# TG 10:0_14:0_18:0

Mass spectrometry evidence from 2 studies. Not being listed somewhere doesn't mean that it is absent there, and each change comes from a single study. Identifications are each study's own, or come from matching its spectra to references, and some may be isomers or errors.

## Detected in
blood plasma (Homo sapiens) [1 study]
lung (Mus musculus) [1 study]
lung (Mus musculus with Mycobacterium tuberculosis) [1 study]